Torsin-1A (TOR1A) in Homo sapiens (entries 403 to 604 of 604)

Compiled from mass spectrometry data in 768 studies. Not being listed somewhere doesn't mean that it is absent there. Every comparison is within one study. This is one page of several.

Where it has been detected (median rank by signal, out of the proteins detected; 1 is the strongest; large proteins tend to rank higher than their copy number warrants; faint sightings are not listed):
RKO cells | #3800 of 6600 (4 studies, 2200 to 4900)
osteosarcoma cells | #3900 of 7100 (1 study)
CD4+CCR6+ T cells | #3300 of 5000 (1 study)
OCI-AML5 cells | #3600 of 5900 (1 study)
A673 cells | #3600 of 5900 (2 studies, 3400 to 3700)
N/TERT keratinocytes | #3200 of 4700 (1 study)
choroid plexus organoids | #3700 of 6300 (1 study)
Panc-1 cells | #4000 of 7100 (4 studies, 2400 to 4900)
TEX cells | #3900 of 6800 (1 study)
colorectal adenoma | #3400 of 5200 (2 studies, 3200 to 3600)
SK-N-BE(2) cells | #3700 of 6000 (1 study)
jejunal enteroids | #3900 of 6700 (1 study)
293T cells | #4100 of 7600 (1 study)
UT-7 cells | #3600 of 5900 (1 study)
OCI-AML3 cells | #3700 of 6000 (1 study)
skin | #3400 of 5000 (2 studies, 3200 to 3500)
TIG-3 cells | #3900 of 6700 (1 study)
U1 cells (Homo sapiens with Human immunodeficiency virus 1) | #3800 of 6400 (1 study)
prefrontal cortex | #4400 of 8500 (1 study)
KM12C cells | #3900 of 6800 (1 study)
H441 cells | #4200 of 7700 (2 studies, 3700 to 4800)
EBC-1 cells | #4000 of 7100 (1 study)
MD55A3 cells | #4200 of 7700 (1 study)
intestinal organoid monolayers (Homo sapiens with microbial community) | #3800 of 6300 (1 study)
HT-29 cells | #4600 of 9100 (3 studies, 4400 to 5300)
293T cells (Homo sapiens with Severe acute respiratory syndrome coronavirus 2) | #4200 of 7600 (1 study)
OVCAR-8 cells | #3800 of 6000 (1 study)
KG-1 cells | #3800 of 6000 (1 study)
PLB-985 cells | #3700 of 5900 (1 study)
white matter | #4100 of 6900 (1 study)
THP-1 cells (Homo sapiens with Semliki Forest virus) | #3400 of 4900 (1 study)
SK-MEL-2 cells | #4000 of 6600 (1 study)
skin tumor | #4000 of 6500 (1 study)
HFFF2 cells (Homo sapiens with Human betaherpesvirus 5) | #4100 of 6800 (1 study)
medulloblastoma | #4300 of 7700 (2 studies, 4000 to 4600)
A-498 cells | #4200 of 7400 (1 study)
jejunal mucosa | #4000 of 6400 (1 study)
left ventricle | #4100 of 6700 (2 studies, 3700 to 4500)
HAP1 cells | #4300 of 7400 (6 studies, 2800 to 4900)
gastric cancer cell lines | #4300 of 7500 (1 study)
KM12 cells | #4100 of 6700 (1 study)
MDA-MB-231-LM2 cells | #3800 of 5600 (1 study)
HCT116 cells | #4100 of 6700 (13 studies, middle half 3700 to 4400)
neural progenitor cells | #4300 of 7300 (3 studies, 3300 to 4400)
SIG-M5 cells | #3900 of 5800 (1 study)
soleus muscle | #3900 of 5800 (1 study)
urothelial cells (Homo sapiens with BK polyomavirus) | #4400 of 7500 (1 study)
U-937 cells | #4100 of 6400 (3 studies, 3400 to 4900)
LPS141 cells | #4200 of 6600 (1 study)
enteroids | #4100 of 6300 (1 study)
tumor pericytes | #3900 of 5600 (1 study)
PL-21 cells | #3900 of 5700 (1 study)
urothelial cells | #4500 of 7500 (1 study)
embryonic stem cells | #4900 of 9000 (3 studies, 3300 to 5100)
COR-L24 cells | #4800 of 8500 (1 study)
pancreatic tumor | #4800 of 8200 (2 studies, 3700 to 5800)
SW1463 cells | #4900 of 8600 (1 study)
EGI-1 cells | #4000 of 5800 (1 study)
SKOV3-IP1 cells | #4200 of 6300 (1 study)
SD-1 cells | #4000 of 5700 (1 study)
HUVEC-CS cells | #4100 of 5900 (1 study)
cultured breast cell line | #4400 of 6900 (1 study)
metastatic pancreatic ductal adenocarcinoma tumor | #4400 of 7000 (1 study)
embryoid bodies | #4500 of 7200 (1 study)
GP2d cells | #4200 of 6200 (1 study)
GSC456 glioblastoma stem cells | #4500 of 7000 (1 study)
CD34+ hematopoietic stem/progenitor cells | #4500 of 7000 (1 study)
melanoma | #4600 of 7300 (3 studies, 3300 to 5000)
KM12SM cells | #4400 of 6700 (1 study)
kidney cortex | #4300 of 6200 (1 study)
iPSC-derived astrocytes (Homo sapiens with JC polyomavirus) | #4900 of 7600 (1 study)
AsPC-1 cells | #4700 of 6700 (1 study)
MAST109 cells | #5400 of 8700 (1 study)
hESC-derived organoids | #4900 of 7200 (1 study)
OCI-Ly1 cells | #5200 of 7900 (1 study)
Mast97 cells | #5400 of 8700 (1 study)
colon organoids | #5100 of 7500 (1 study)
Merkel cell carcinoma xenograft tumor (Homo sapiens with Mus musculus) | #6400 of 11000 (1 study)
LP-1 cells | #5600 of 8100 (1 study)
mammary xenograft tumor (Homo sapiens with Mus musculus) | #5600 of 8100 (1 study)

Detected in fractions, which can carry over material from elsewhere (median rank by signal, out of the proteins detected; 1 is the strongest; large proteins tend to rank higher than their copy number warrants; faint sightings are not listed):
SHEP21N cells, membranes | #530 of 3200 (1 study)
HEK293T cells, REEP5-positive ER membrane vesicles | #580 of 3700 (1 study)
HEK293T cells, SEC61b-positive ER membrane vesicles | #440 of 1700 (1 study)
K562 cells, lysosomes | #660 of 3700 (1 study)
K562 cells, lysosomal insoluble fraction | #700 of 3600 (1 study)
glioblastoma cells, mitochondria-associated membranes | #1100 of 7500 (1 study)
A549 cells, early endosomes (Homo sapiens with Influenza A virus) | #1100 of 7400 (1 study)
A549 cells, late endosomes (Homo sapiens with Influenza A virus) | #1200 of 7200 (1 study)
neuroblastoma xenograft, plasma membrane | #950 of 4400 (1 study)
retinal pigment epithelium, mitochondria-enriched fraction | #970 of 4100 (1 study)
NB-EBC1 cells, plasma membrane | #1200 of 5000 (1 study)
PC-3 cells, membranes | #1200 of 4600 (1 study)
MDA-MB-231 cells, membranes | #1200 of 4300 (1 study)
fibroblasts, organelles | #1700 of 6700 (1 study)
engineered vascular tissue, ECM-enriched extract (guanidine) | #1800 of 7800 (1 study)
metastatic melanoma tissue, extracellular vesicles | #1700 of 6000 (1 study)
fibroblasts, organelles (Homo sapiens with Murine respirovirus) | #1800 of 6700 (1 study)
engineered vascular tissue, soluble extract | #2000 of 8100 (1 study)

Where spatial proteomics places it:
endoplasmic reticulum | Flp-In 293 cells, MRC-5 cells, fibroblasts, HEK293 cells, THP-1 cells, iNeurons, CFBE41o- cells, A549 cells

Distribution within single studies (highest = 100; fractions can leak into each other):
BT-549 cells 100, MCF7 cells 76, HCC1954 cells 54, HCC1187 cells 53, down to SK-BR-3 cells 36
BT-20 cells 100, MCF7 cells 77, T47D cells 71, MDA-MB-157 cells 64, down to HCC1419 cells 45
BT-549 cells 100, SUM185PE cells 68, MDA-MB-231 cells 61, HCC1937 cells 60, down to HCC2157 cells 51
foreskin fibroblasts 100, embryoid bodies 58, embryonic stem cells 55
HL-60 cells 100, ML-2 cells 83, OCI-AML2 cells 64, NB4 cells 62, down to ME-1 cells 12
SU.86.86 cells 100, TT cells 58, KYSE-270 cells 48, COR-L24 cells 33
fractions of trophectoderm stem cells: nanovesicles 100, whole 40, extracellular vesicles 20
SK-N-AS cells 100, Jurkat cells 69, CAL-33 cells 41, HEK293T cells 31
RPE1 cells 100, U2OS cells 61, HEK293T cells 40, HCT116 cells 39
SNU-182 cells 100, HuH-6 cells 84, PH5CH hepatocytes 71, Hep3B cells 60, down to HLE cells 33
MCF7 cells 100, SK-MEL-147 cells 83, BLM cells 74, LPS141 cells 63, down to A431 cells 28
SNU-182 cells 100, Huh-6 cells 84, PH5CH cells 71, Hep3B cells 60, down to HLE cells 33
fractions of neural stem cells: whole 100, cytosol 99, nucleus 43
NOMO-1 cells 100, K562 cells 71, MOLM-16 cells 42
fractions of HEK293T cells: REEP5-positive ER membrane vesicles 100, microsomes 14, whole 7
fractions of HEK293T cells: SEC61b-positive ER membrane vesicles 100, microsomes 16, whole 6
fractions of MDA-MB-231 cells: motile vesicles 100, large extracellular vesicles 61, blebbisomes 56, small extracellular vesicles 12

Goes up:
CR-1-31-B (10 nM, 36 h) vs DMSO — human A375 melanoma cells — 1.5× (n=4)
term vs second trimester gestation — extracellular vesicles isolated from human amniotic fluid — 1.8× (n=6)
osteogenic induction for 14 days vs growth medium (day 0), mock control cells — human ASC/TERT1 adipose-derived mesenchymal stem cells carrying an empty vector — 1.7× (n=3)
BT-549 triple-negative breast cancer cells vs non-tumorigenic MCF-10A cells — human BT-549 breast cancer cells vs human MCF-10A breast epithelial cells — 7.7× (n=9)
1% O2 vs 20% O2 for 7 days — primary human coronary artery endothelial cells cultured for 7 days — 1.5× (n=5)
cortical organoids (BrainPhys medium) vs undifferentiated iPSCs — 10-week cortical organoids differentiated from human induced pluripotent stem cells vs human induced pluripotent stem cells (UCLiOO017-A-1 line) — 1.7× (n=3)
Torin plus ATR inhibitor vs Torin alone — cultured human cells (FamC set) — 1.5× (n=4)
Torin plus ATR inhibitor vs Torin alone — cultured human cells (FamB set) — 1.4× (n=4)
STM METTL3 inhibitor vs DMSO — cultured human cells — 1.5× (n=4)
IFNα2a vs untreated, in USP18 knockout — human HAP1 cells — 2.1× (n=3)
MRPS27 knockout vs wild type — human HEK293 cells — 1.5× (n=4)
DMAC1 knockout vs wild type — human HEK293T cells — 1.5× (n=3)
HCMV infection (72 h) vs mock, in wild-type cells — human HFF-1 foreskin fibroblasts — 1.9× (n=4)
HCMV infection (48 h) vs mock, in ZAP knockout cells — human HFF-1 foreskin fibroblasts — 1.8× (n=4)
HCMV infection (72 h) vs mock, in ZAP knockout cells — human HFF-1 foreskin fibroblasts — 1.7× (n=4)
narciclasine (24 h) vs DMSO — human HMC3 microglial cells — 1.9× (n=3)
Torin2 (24 h) vs DMSO — human HMC3 microglial cells — 2.1× (n=3)
RSL3 vs vehicle (DMSO) — human HT-1080 fibrosarcoma cells — 1.4× (n=3)
replicative senescent vs proliferative — NP-40-insoluble fraction of human IMR90 lung fibroblasts — 1.6× (n=4)
replicative senescent vs proliferative, both ATP-supplemented — NP-40-insoluble fraction of human IMR90 lung fibroblasts — 1.9× (n=4)
day 12 vs day 0 of neuronal differentiation — H9 human embryonic stem cells differentiating into induced neurons by NGN2 induction — 1.4× (n=2)
ATG12 knockout vs wild type — human H9 embryonic stem cell-derived induced neurons at day 20 of differentiation — 1.5× (n=4)
day 14 of neuronal induction vs undifferentiated iPSCs — human iPSC-derived cells carrying doxycycline-inducible NGN2, cultured feeder-free — 1.6× (n=3)
day 60 vs day 5 of maturation, cTnC D65A mutant — human iPSC-derived cardiomyocytes — 2.2× (n=3)
iPSC-derived endothelial cells (day 21) vs undifferentiated iPSCs — human iPSC-derived endothelial cells vs human induced pluripotent stem cells — 2.1× (n=3)
day 17 of differentiation vs day 0 — human induced pluripotent stem cells differentiated into keratinocytes in culture — 1.8× (n=5)
day 7 of neuronal differentiation vs undifferentiated iPSCs — human KOLF2.1J iPSCs differentiated into neurons in culture — 1.5× (n=5)
day 3 vs day 0 of doxycycline-induced NGN3 differentiation — human NGN3-inducible iPSC-derived neurons (NGN3m line) differentiated in culture — 1.7× (n=3)
day 5 vs day 0 of doxycycline-induced NGN3 differentiation — human NGN3-inducible iPSC-derived neurons (NGN3m line) differentiated in culture — 2.2× (n=3)
day 4 of differentiation vs day 0 iPSCs — human Ff-I01 iPSCs differentiated into hepatocyte-like cells in 2D culture — 1.4× (n=2)
day 7 of differentiation vs day 0 iPSCs — human Ff-I01 iPSCs differentiated into hepatocyte-like cells in 2D culture — 2.5× (n=3)
day 9 of differentiation vs day 0 iPSCs — human Ff-I01 iPSCs differentiated into hepatocyte-like cells in 2D culture — 2.1× (n=3)
day 11 of differentiation vs day 0 iPSCs — human Ff-I01 iPSCs differentiated into hepatocyte-like cells in 2D culture — 1.6× (n=3); this study has 3 more such comparisons
chronic BRAF-inhibitor resistant vs parental, both DMSO-treated — human K029A melanoma cells — 1.9× (n=3)
TGF-β1 (48 h) vs untreated — culture medium of human kidney PDGFRβ+ mesenchymal cells — 1.4× (n=3)
TGF-β1 (10 days) vs untreated — human MCF10A cells — 1.4× (n=2)
interferon gamma (M1 polarisation) vs M-CSF-only control — surface proteins of human monocyte-derived macrophages differentiated in culture from CD14+ blood monocytes — 2.4× (n=2)
signet ring carcinoma cells vs non-cancerous epithelial cells — laser-microdissected cells from formalin-fixed prostate tissue of a patient with signet ring cell carcinoma — 1.7× (n=3)
differentiated vs undifferentiated, wild type — human SH-SY5Y neuroblastoma cells — 1.6× (n=3)
retinoic acid then retinoic acid plus TPA in 10% FBS for 6 days vs undifferentiated — human SH-SY5Y neuroblastoma cells — 1.6× (n=3)
differentiation for 10 days vs undifferentiated, wild type — human SH-SY5Y neuroblastoma cells — 1.6× (n=3)
20 nm ammonium gold nanoparticles (15 µg/mL, 24 h) vs untreated — undifferentiated human THP-1 monocytic cells — 1.6× (n=3)
MVA infection (12 h) vs mock-infected (12 h) — PMA-differentiated human THP-1 macrophages — 1.5× (n=2)
MVA infection with cytosine arabinoside (12 h) vs mock-infected (12 h) — PMA-differentiated human THP-1 macrophages — 1.4× (n=2)
prostratin vs untreated — human U1 promonocytic cells latently infected with HIV-1 — 1.4× (n=3)
DON plus prostratin vs untreated — human U1 promonocytic cells latently infected with HIV-1 — 1.3× (n=3)
temozolomide for 6 days vs untreated — human U251 glioblastoma cells under continuous temozolomide treatment — 1.7× (n=5)
DON plus prostratin vs untreated — human U937 promonocytic cells — 1.3× (n=3)

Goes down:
SARS-CoV-2 infection vs mock — primary human brain astrocytes cultured from healthy cortical tissue — 1.4× (n=3)
HIV-1 and SARS-CoV-2 co-infection vs mock — primary human brain astrocytes cultured from healthy cortical tissue — 1.5× (n=3)
EBV infection (4 days) vs uninfected — primary B cells isolated from human peripheral blood and cultured — 1.6× (n=3)
EBV infection (7 days) vs uninfected — primary B cells isolated from human peripheral blood and cultured — 2.1× (n=3)
Torin vs DMSO — cultured human cells (FamC set) — 1.4× (n=4)
conversion into adipocyte-like cells vs non-converted fibroblasts — normal human dermal fibroblasts cultured in vitro — 1.9× (n=6)
iPSC 201B7 vs parental dermal fibroblasts — human induced pluripotent stem cells 201B7 vs human dermal fibroblasts HDF1388 in culture — 2.8× (n=3)
apical-out suspension culture vs Matrigel culture, both in differentiation medium for 6 days — human jejunal enteroids derived from adult stem cells — 2.2× (n=4)
M2c (M-CSF, then IL-10) vs M1 (GM-CSF, then LPS and IFN-γ) — primary human monocyte-derived macrophages differentiated in vitro from blood CD14+ monocytes — 3.3× (n=4)
CPSF6 knockdown vs non-silencing control, both at 37 °C — human U-2 OS osteosarcoma cells — 1.6× (n=4)
reconditioning with whole blood vs decellularized — tissue-engineered human veins — 1.4× (n=15)

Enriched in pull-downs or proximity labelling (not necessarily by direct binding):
HA-SARS-CoV-2 ORF3 pull-down vs control pull-down — anti-HA pull-downs from human A549 cells expressing HA-tagged viral proteins — quantified only in SARS2 ORF3 (n=4)
x-alk-TA probe with UV vs without UV — neutravidin pull-downs of clicked probe-labeled proteins from human epithelial cancer cells — quantified only in x-alk-TA UV (n=4)
EMC1-myc (Bpa variants) pull-down vs empty vector control — anti-myc pull-downs from human HEK293T cells — quantified only in EMC1-myc Bpa (n=4)
STAT1-TurboID vs TurboID-GFP, no IFN-α2 — streptavidin pull-downs of biotinylated proteins from human MRC-5/hTERT lung fibroblasts expressing TurboID fusions — quantified only in STAT1 0 min (n=3)
OB-b3 probe (1 µM) vs null probe (20 µM) — biotin-azide Neutravidin pull-downs of photo-crosslinked probe-labelled proteins from human SJSA-1 cells — quantified only in OB-b3 probe (n=4)
OP-1 probe (10 µM) vs null probe (20 µM) — biotin-azide Neutravidin pull-downs of photo-crosslinked probe-labelled proteins from human SJSA-1 cells — quantified only in OP-1 probe (n=4)
PP-2 probe (5 µM) vs null probe (20 µM) — biotin-azide Neutravidin pull-downs of photo-crosslinked probe-labelled proteins from human SJSA-1 cells — quantified only in PP-2 probe (n=4)
OB-b3 probe vs parent compound OB-b alone — streptavidin-type (NeutrAvidin) enrichment of probe-labelled proteins from human SJSA-1 cells — quantified only in probe (n=4)

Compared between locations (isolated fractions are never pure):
density fraction 4 (endo-lysosomal-enriched EVs) vs fraction 1 (plasma membrane-enriched EVs) — extracellular vesicles isolated by density gradient from postmortem brain tissue of individuals with Alzheimer's disease — 1.9× higher (n=8)
density fraction 7 (mitochondria-enriched EVs) vs fraction 4 (endo-lysosomal-enriched EVs) — extracellular vesicles isolated by density gradient from postmortem brain tissue of individuals with Alzheimer's disease — 1.5× higher (n=8)
membrane/organelle fraction vs cytosol, resting cells — Homo sapiens CD4+ T cells — 4.3× higher (n=3)
FOXJ1-positive vs FOXJ1-negative epithelium — laser-microdissected epithelial cells from human fallopian tube lesions and high-grade serous carcinoma — 1.5× lower (n=25)
foreskin fibroblasts vs H9 embryonic stem cells — Homo sapiens — 1.8× higher (n=3)
foreskin fibroblasts vs HS980 embryonic stem cells — Homo sapiens — 1.5× higher (n=3)
nuclear vs cytoplasmic fraction, mock-infected — Homo sapiens foreskin fibroblasts — 4.4× lower (n=3)
HCT116 vs HCT15 cells, both with BSA vehicle — Homo sapiens — 2× lower (n=6)
microsomes vs cell lysate — human HEK293T cells expressing cleavable epitope-tagged REEP5 — 1.7× higher (n=3)
microsomes vs cell lysate — human HEK293T cells expressing cleavable epitope-tagged SEC61b — 2.3× higher (n=3)
HLE cells vs PH5CH hepatocytes — Homo sapiens — 1.8× lower (n=3)
HUVECs vs iPSCs — Homo sapiens — 2.2× higher (n=3)
MCF-7 vs HEK293 cells — Homo sapiens — 2× higher (n=3)
MoVes vs small EVs — extracellular vesicles from human MDA-MB-231 breast cancer cells — 8.3× higher (n=3)
nucleus vs whole cell input — human neural stem cells — 2.3× lower (n=4)
nucleus vs cytosol — human neural stem cells — 2.2× lower (n=4)
fibroblast-like synoviocytes vs mesenchymal stromal cells — Homo sapiens — 1.6× lower (n=5)
extruded nanovesicles vs whole cell lysate — Homo sapiens trophectoderm stem cells — 2.1× higher (n=5)
extracellular vesicles vs whole cell lysate — Homo sapiens trophectoderm stem cells — 2× lower (n=6)